TG 18:1_20:4_24:1

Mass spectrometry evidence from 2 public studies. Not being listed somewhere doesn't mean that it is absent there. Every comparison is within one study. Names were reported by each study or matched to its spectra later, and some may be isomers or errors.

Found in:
* skeletal muscle (Danio rerio) [1 study]
* mPDAC1 cells (Mus musculus) [1 study]
* pancreatic cancer cells (Mus musculus) [1 study]

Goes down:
* lipid-depleted vs lipid-replete serum, in RPMI, in KrasG12D; Trp53-null mouse pancreatic ductal adenocarcinoma cells (mPDAC1) cultured in RPMI-1640: 10x (n=3)
* lipid-depleted vs lipid-replete serum, in TIFM, in KrasG12D; Trp53-null mouse pancreatic ductal adenocarcinoma cells (mPDAC1) cultured in TIFM: 16x (n=3)
* lipid-depleted vs lipid-replete serum, in TIFM + arginine, in KrasG12D; Trp53-null mouse pancreatic ductal adenocarcinoma cells (mPDAC1) cultured in TIFM supplemented with 1.149 mM arginine: 1.8x (n=3)
* arginine supplementation (1.149 mM) vs none, in TIFM with lipid-replete serum, in KrasG12D; Trp53-null mouse pancreatic ductal adenocarcinoma cells (mPDAC1) cultured in TIFM supplemented with 1.149 mM arginine vs KrasG12D; Trp53-null mouse pancreatic ductal adenocarcinoma cells (mPDAC1) cultured in TIFM: 3.4x (n=3)